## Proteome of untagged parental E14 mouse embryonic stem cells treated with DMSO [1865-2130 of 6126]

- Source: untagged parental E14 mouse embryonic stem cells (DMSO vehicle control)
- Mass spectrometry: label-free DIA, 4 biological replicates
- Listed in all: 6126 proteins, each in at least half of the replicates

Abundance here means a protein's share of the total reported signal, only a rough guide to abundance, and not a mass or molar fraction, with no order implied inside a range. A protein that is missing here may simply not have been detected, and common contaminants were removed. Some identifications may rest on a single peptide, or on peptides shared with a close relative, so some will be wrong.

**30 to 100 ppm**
gene,accession,protein name
Aarsd1,Q3THG9,Alanyl-tRNA editing protein Aarsd1
Abt1,Q9QYL7,Activator of basal transcription 1
Acaca,Q5SWU9,Acetyl-CoA carboxylase 1
Actr3b/Actr3,Q641P0,Actin-related protein 3B
Actr6,Q9D864,Actin-related protein 6
Acyp1,P56376,Acylphosphatase-1
Adgre5,Q9Z0M6,Adhesion G protein-coupled receptor E5
Adsl,P54822,Adenylosuccinate lyase
Agfg1,Q8K2K6,Arf-GAP domain and FG repeat-containing protein 1
Ago2,Q8CJG0,Protein argonaute-2
Aldh16a1,Q571I9,Aldehyde dehydrogenase family 16 member A1
Aldh1l2/Aldh1l1,Q8K009,Mitochondrial 10-formyltetrahydrofolate dehydrogenase
Ampd2,Q9DBT5,AMP deaminase 2
Ap1s1,P61967,AP-1 complex subunit sigma-1A
Ap3b1,Q9Z1T1,AP-3 complex subunit beta-1
Apaf1,O88879,Apoptotic protease-activating factor 1
Arpc2,Q9CVB6,Actin-related protein 2/3 complex subunit 2
Asah1,Q9WV54,Acid ceramidase
Ash2l,Q91X20,Set1/Ash2 histone methyltransferase complex subunit ASH2
Atp5mc2/Atp5mc3/Atp5mc1,P56383,"ATP synthase F(0) complex subunit C2, mitochondrial"
Atp5mg,Q9CPQ8,"ATP synthase F(0) complex subunit g, mitochondrial"
Atp6v1h,Q8BVE3,V-type proton ATPase subunit H
Aven,Q9D9K3,Cell death regulator Aven
Bcl7c/Bcl7b,O08664,B-cell CLL/lymphoma 7 protein family member C
Bola1,Q9D8S9,BolA-like protein 1
Camsap2,Q8C1B1,Calmodulin-regulated spectrin-associated protein 2
Casp6,O08738,Caspase-6
Cbfb,Q08024,Core-binding factor subunit beta
Cbl,P22682,E3 ubiquitin-protein ligase CBL
Ccdc12,Q8R344,Coiled-coil domain-containing protein 12
Cd2ap,Q9JLQ0,CD2-associated protein
Cdc37l1,Q9CZP7,Hsp90 co-chaperone Cdc37-like 1
Cdca3,Q99M54,Cell division cycle-associated protein 3
Cdca5,Q9CPY3,Sororin
Cdkn2aip,Q8BI72,CDKN2A-interacting protein
Cfap20dc,Q6P2K3,Protein CFAP20DC
Champ1,Q8K327,Chromosome alignment-maintaining phosphoprotein 1
Cit,P49025,Citron Rho-interacting kinase
Ckm/Ckb,P07310,Creatine kinase M-type
Clns1a,Q61189,Methylosome subunit pICln
Clp1,Q99LI9,Polyribonucleotide 5'-hydroxyl-kinase Clp1
Clpx,Q9JHS4,"ATP-dependent clpX-like chaperone, mitochondrial"
Cmpk1,Q9DBP5,UMP-CMP kinase
Cnot9,Q9JKY0,CCR4-NOT transcription complex subunit 9
Coa7,Q921H9,Cytochrome c oxidase assembly factor 7
Cobl,Q5NBX1,Protein cordon-bleu
Coil,Q5SU73,Coilin
Commd8,Q9CZG3,COMM domain-containing protein 8
Crabp1,P62965,Cellular retinoic acid-binding protein 1
Crlf3,Q9Z2L7,Cytokine receptor-like factor 3
Crnkl1,P63154,Crooked neck-like protein 1
Cth,Q8VCN5,Cystathionine gamma-lyase
Ctsa,P16675,Lysosomal protective protein
Cyc1,Q9D0M3,"Cytochrome c1, heme protein, mitochondrial"
Dap3,Q9ER88,Small ribosomal subunit protein mS29
Dctn1,O08788,Dynactin subunit 1
Dctn5,Q9QZB9,Dynactin subunit 5
Dctn6,Q9WUB4,Dynactin subunit 6
Ddrgk1,Q80WW9,DDRGK domain-containing protein 1
Ddx10,Q80Y44,Probable ATP-dependent RNA helicase DDX10
Ddx52,Q8K301,Probable ATP-dependent RNA helicase DDX52
Ddx54,Q8K4L0,ATP-dependent RNA helicase DDX54
Decr1,Q9CQ62,"2,4-dienoyl-CoA reductase [(3E)-enoyl-CoA-producing], mitochondrial"
Dhx57/Dhx36,Q6P5D3,Putative ATP-dependent RNA helicase DHX57
Dmap1,Q9JI44,DNA methyltransferase 1-associated protein 1
Dnaaf5,B9EJR8,Dynein axonemal assembly factor 5
Dnaja3,Q99M87,"DnaJ homolog subfamily A member 3, mitochondrial"
Dnajc9,Q91WN1,DnaJ homolog subfamily C member 9
Dpysl2,O08553,Dihydropyrimidinase-related protein 2
Dynlrb1,P62627,Dynein light chain roadblock-type 1
Eci1,P42125,"Enoyl-CoA delta isomerase 1, mitochondrial"
Eefsec,Q9JHW4,Selenocysteine-specific elongation factor
Eif2ak2,Q03963,"Interferon-induced, double-stranded RNA-activated protein kinase"
Emc2,Q9CRD2,ER membrane protein complex subunit 2
Eml4,Q3UMY5,Echinoderm microtubule-associated protein-like 4
Eno3,P21550,Beta-enolase
Epb41l1,Q9Z2H5,Band 4.1-like protein 1
Eri1,Q7TMF2,3'-5' exoribonuclease 1
Esf1,Q3V1V3,ESF1 homolog
Ess2,O70279,Splicing factor ESS-2 homolog
Exosc1,Q9DAA6,Exosome complex component CSL4
Ezh1/Ezh2,P70351,Histone-lysine N-methyltransferase EZH1
Fah,P35505,Fumarylacetoacetase
FAM120A,Q6A0A9,Constitutive coactivator of PPAR-gamma-like protein 1
Fam32a,Q9CR80,Protein FAM32A
Fhl3,Q9R059,Four and a half LIM domains protein 3
Fiz1,Q9WTJ4,Flt3-interacting zinc finger protein 1
Fn1,P11276,Fibronectin
Gabpa,Q00422,GA-binding protein alpha chain
Gfap,P03995,Glial fibrillary acidic protein
Gfer,P56213,FAD-linked sulfhydryl oxidase ALR
Gfm2,Q8R2Q4,"Ribosome-releasing factor 2, mitochondrial"
Gfpt1/Gfpt2,P47856,Glutamine--fructose-6-phosphate aminotransferase [isomerizing] 1
Glipr2,Q9CYL5,Golgi-associated plant pathogenesis-related protein 1
Glrx,Q9QUH0,Glutaredoxin-1
Gstm2,P15626,Glutathione S-transferase Mu 2
Hadh,Q61425,"Hydroxyacyl-coenzyme A dehydrogenase, mitochondrial"
Hdac6,Q9Z2V5,Protein deacetylase HDAC6
Hmgn1,P18608,Non-histone chromosomal protein HMG-14
Hmgn5,Q9JL35,High mobility group nucleosome-binding domain-containing protein 5
Hnrnpll,Q921F4,Heterogeneous nuclear ribonucleoprotein L-like
Hspa1b/Hspa1a,P17879,Heat shock 70 kDa protein 1B
Ift140,E9PY46,Intraflagellar transport protein 140 homolog
Igbp1/Igbp1b,Q61249,Immunoglobulin-binding protein 1
Irf2bp2,E9Q1P8,Interferon regulatory factor 2-binding protein 2
Isg20l2,Q3U1G5,Interferon-stimulated 20 kDa exonuclease-like 2
Itpr2,Q9Z329,"Inositol 1,4,5-trisphosphate-gated calcium channel ITPR2"
Iws1,Q8C1D8,Protein IWS1 homolog
Kat7,Q5SVQ0,Histone acetyltransferase KAT7
Kcmf1,Q80UY2,E3 ubiquitin-protein ligase KCMF1
Kdm1a,Q6ZQ88,Lysine-specific histone demethylase 1A
Kdm2a,P59997,Lysine-specific demethylase 2A
Kdm3a,Q6PCM1,Lysine-specific demethylase 3A
Kif4,P33174,Chromosome-associated kinesin KIF4
Kmt2d,Q6PDK2,Histone-lysine N-methyltransferase 2D
Kras,P32883,GTPase KRas
Lamp1,P11438,Lysosome-associated membrane glycoprotein 1
Lefty2,P57785,Left-right determination factor 2
Ltv1,Q6NSQ7,Protein LTV1 homolog
Lypla1,P97823,Acyl-protein thioesterase 1
Mad1l1,Q9WTX8,Mitotic spindle assembly checkpoint protein MAD1
Mapk3,Q63844,Mitogen-activated protein kinase 3
Mapkapk5,O54992,MAP kinase-activated protein kinase 5
Meaf6,Q2VPQ9,Chromatin modification-related protein MEAF6
Mepce,Q8K3A9,7SK snRNA methylphosphate capping enzyme
Mettl1,Q9Z120,tRNA (guanine-N(7)-)-methyltransferase
Mob1b,Q8BPB0,MOB kinase activator 1B
Mrfap1,Q9CQL7,MORF4 family-associated protein 1
Mrpl11,Q9CQF0,Large ribosomal subunit protein uL11m
Mrpl18,Q9CQL5,Large ribosomal subunit protein uL18m
Mrpl21,Q9D1N9,Large ribosomal subunit protein bL21m
Mrpl24,Q9CQ06,Large ribosomal subunit protein uL24m
Mrpl27,Q99N92,Large ribosomal subunit protein bL27m
Mrps30,Q9D0G0,Large ribosomal subunit protein mL65
Mt1,P02802,Metallothionein-1
Mtpn,P62774,Myotrophin
Mtss1,Q8R1S4,Protein MTSS 1
Naa35,Q6PHQ8,"N-alpha-acetyltransferase 35, NatC auxiliary subunit"
Naa40,Q8VE10,N-alpha-acetyltransferase 40
Nacc1,Q7TSZ8,Nucleus accumbens-associated protein 1
Ncam1,P13595,Neural cell adhesion molecule 1
Ncoa5,Q91W39,Nuclear receptor coactivator 5
Ndufa12,Q7TMF3,NADH dehydrogenase [ubiquinone] 1 alpha subcomplex subunit 12
Ndufb10,Q9DCS9,NADH dehydrogenase [ubiquinone] 1 beta subcomplex subunit 10
Ndufs6,P52503,"NADH dehydrogenase [ubiquinone] iron-sulfur protein 6, mitochondrial"
Ndufs8,Q8K3J1,"NADH dehydrogenase [ubiquinone] iron-sulfur protein 8, mitochondrial"
Nelfe,P19426,Negative elongation factor E
Nfu1,Q9QZ23,"NFU1 iron-sulfur cluster scaffold homolog, mitochondrial"
Nhsl3,A2A7S8,NHS-like protein 3
Nkap,Q9D0F4,NF-kappa-B-activating protein
Nol8,Q3UHX0,Nucleolar protein 8
Nop53,Q8BK35,Ribosome biogenesis protein NOP53
Nqo1,Q64669,NAD(P)H dehydrogenase [quinone] 1
Ntan1,Q64311,Protein N-terminal asparagine amidohydrolase
Nub1,P54729,NEDD8 ultimate buster 1
Nxt1,Q9QZV9,NTF2-related export protein 1
Opa1,P58281,"Dynamin-like GTPase OPA1, mitochondrial"
Orc1,Q9Z1N2,Origin recognition complex subunit 1
Oxct1,Q9D0K2,"Succinyl-CoA:3-ketoacid coenzyme A transferase 1, mitochondrial"
Paf1,Q8K2T8,RNA polymerase II-associated factor 1 homolog
Pam16,Q9CQV1,Mitochondrial import inner membrane translocase subunit TIM16
Parp2,O88554,Poly [ADP-ribose] polymerase 2
Pdxk,Q8K183,Pyridoxal kinase
Pepd,Q11136,Xaa-Pro dipeptidase
Pgm2,Q7TSV4,Phosphopentomutase
Phf23,Q8BSN5,PHD finger protein 23
Phf6,Q9D4J7,PHD finger protein 6
Phldb2,Q8K1N2,Pleckstrin homology-like domain family B member 2
Pias4,Q9JM05,E3 SUMO-protein ligase PIAS4
Pih1d1,Q9CQJ2,PIH1 domain-containing protein 1
Pir,Q9D711,Pirin
Pitpnb,P53811,Phosphatidylinositol transfer protein beta isoform
Plekha2,Q9ERS5,Pleckstrin homology domain-containing family A member 2
Pmm2,Q9Z2M7,Phosphomannomutase 2
Pnisr,A2AJT4,Arginine/serine-rich protein PNISR
Pold2,O35654,DNA polymerase delta subunit 2
Poldip2,Q91VA6,Polymerase delta-interacting protein 2
Ppp1ca,P62137,Serine/threonine-protein phosphatase PP1-alpha catalytic subunit
Ppp1r12c,Q3UMT1,Protein phosphatase 1 regulatory subunit 12C
Ppp1r7,Q3UM45,Protein phosphatase 1 regulatory subunit 7
Ppp2r2a/Ppp2r2c/Ppp2r2d,Q6P1F6,Serine/threonine-protein phosphatase 2A 55 kDa regulatory subunit B alpha isoform
Ppp4r3a,Q6P2K6,Serine/threonine-protein phosphatase 4 regulatory subunit 3A
Ppp6c,Q9CQR6,Serine/threonine-protein phosphatase 6 catalytic subunit
Prp4k,Q61136,Serine/threonine-protein kinase PRP4 homolog
Prune2,Q52KR3,Protein prune homolog 2
Psmb5,O55234,Proteasome subunit beta type-5
Psmd14,O35593,26S proteasome non-ATPase regulatory subunit 14
Psmg1,Q9JK23,Proteasome assembly chaperone 1
Pum1,Q80U78,Pumilio homolog 1
Pwp2,Q8BU03,Periodic tryptophan protein 2 homolog
Q3U6N9,Q3U6N9,UPF0488 protein C8orf33 homolog
Rab5c,P35278,Ras-related protein Rab-5C
Rab6a,P35279,Ras-related protein Rab-6A
Rae1,Q8C570,mRNA export factor
Rbm10,Q99KG3,RNA-binding protein 10
Rbm12,Q8R4X3,RNA-binding protein 12
Rbm19,Q8R3C6,Probable RNA-binding protein 19
Rcor1,Q8CFE3,REST corepressor 1
Renbp,P82343,N-acylglucosamine 2-epimerase
Rexo2,Q9D8S4,"Oligoribonuclease, mitochondrial"
Rgs5,O08850,Regulator of G-protein signaling 5
Ric8a,Q3TIR3,Chaperone Ric-8A
Riok3,Q9DBU3,Serine/threonine-protein kinase RIO3
Rnf25,Q9QZR0,E3 ubiquitin-protein ligase RNF25
Rnf7,Q9WTZ1,RING-box protein 2
Rpa3,Q9CQ71,Replication protein A 14 kDa subunit
Rpe,Q8VEE0,Ribulose-phosphate 3-epimerase
Rps6ka1/Rps6ka3,P18653,Ribosomal protein S6 kinase alpha-1
Rrp8,Q9DB85,Ribosomal RNA-processing protein 8
Rybp,Q8CCI5,RING1 and YY1-binding protein
Safb2,Q80YR5,Scaffold attachment factor B2
Sapcd2,Q9D818,Suppressor APC domain-containing protein 2
Sar1b,Q9CQC9,Small COPII coat GTPase SAR1B
Scaf8,Q6DID3,SR-related and CTD-associated factor 8
Sec23a,Q01405,Protein transport protein Sec23A
Sf3b4,Q8QZY9,Splicing factor 3B subunit 4
Sh3glb2,Q8R3V5,Endophilin-B2
Slc12a7,Q9WVL3,Solute carrier family 12 member 7
Smc5,Q8CG46,Structural maintenance of chromosomes protein 5
Sms,P97355,Spermine synthase
Smyd5,Q3TYX3,Protein-lysine N-trimethyltransferase SMYD5
Snap23,O09044,Synaptosomal-associated protein 23
Snf8,Q9CZ28,Vacuolar-sorting protein SNF8
Snrpe,P62305,Small nuclear ribonucleoprotein E
Snx18,Q91ZR2,Sorting nexin-18
Snx27,Q3UHD6,Sorting nexin-27
Spc24,Q9D083,Kinetochore protein Spc24
Spcs2,Q9CYN2,Signal peptidase complex subunit 2
Srp54,P14576,Signal recognition particle subunit SRP54
Strn4,P58404,Striatin-4
Sumf2,Q8BPG6,Inactive C-alpha-formylglycine-generating enzyme 2
Supt6h,Q62383,Transcription elongation factor SPT6
Tbc1d15,Q9CXF4,TBC1 domain family member 15
Tcea3,P23881,Transcription elongation factor A protein 3
Tcf25,Q8R3L2,Ribosome quality control complex subunit TCF25
Tfrc,Q62351,Transferrin receptor protein 1
Ticrr,Q8BQ33,Treslin
Tjp1,P39447,Tight junction protein 1
Tma16,Q9CR02,Translation machinery-associated protein 16
Tmem209,Q8BRG8,Transmembrane protein 209
Tomm40,Q9QYA2,Mitochondrial import receptor subunit TOM40 homolog
Trim24,Q64127,Transcription intermediary factor 1-alpha
Trip13,Q3UA06,Pachytene checkpoint protein 2 homolog
Tsc22d1,P62500,TSC22 domain family protein 1
Tsn,Q62348,Translin
Tut4,B2RX14,Terminal uridylyltransferase 4
Uaca,Q8CGB3,Uveal autoantigen with coiled-coil domains and ankyrin repeats
Ube4b,Q9ES00,Ubiquitin conjugation factor E4 B
Ubr4,A2AN08,E3 ubiquitin-protein ligase UBR4
Use1,Q9CQ56,Vesicle transport protein USE1
Vps35,Q9EQH3,Vacuolar protein sorting-associated protein 35
Vps4a,Q8VEJ9,Vacuolar protein sorting-associated protein 4A
Wapl,Q65Z40,Wings apart-like protein homolog
Wdr75,Q3U821,WD repeat-containing protein 75
Xrcc1,Q60596,DNA repair protein XRCC1
Yme1l1,O88967,ATP-dependent zinc metalloprotease YME1L1
Zc3hc1,Q80YV2,Zinc finger C3HC-type protein 1
Zcchc3,Q8BPK2,Zinc finger CCHC domain-containing protein 3
Zdhhc20,Q5Y5T1,Palmitoyltransferase ZDHHC20
Zfpl1,Q9DB43,Zinc finger protein-like 1
Znf219,Q6IQX8,Zinc finger protein 219
Znf330,Q922H9,Zinc finger protein 330
Znf583,Q3V080,Zinc finger protein 583
Znf622,Q91VY9,Cytoplasmic 60S subunit biogenesis factor ZNF622
Znhit6,Q3UFB2,Box C/D snoRNA protein 1
Zwint,Q9CQU5,Outer kinetochore KNL1 complex subunit ZWINT